Title: YWHAG 14-3-3 domain-containing protein in Felis catus

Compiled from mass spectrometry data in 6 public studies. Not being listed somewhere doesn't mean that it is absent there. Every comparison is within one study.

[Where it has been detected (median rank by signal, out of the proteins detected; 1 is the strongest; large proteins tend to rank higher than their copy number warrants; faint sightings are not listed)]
* brain; no. 76 of 1300 (1 study)
* heart; no. 150 of 530 (1 study)
* renal cortex; no. 370 of 2600 (1 study)
* renal medulla; no. 570 of 2400 (1 study)
* skeletal muscle; no. 590 of 2100 (1 study)
* oocytes; no. 750 of 3200 (1 study)
* blood serum; no. 900 of 1600 (1 study)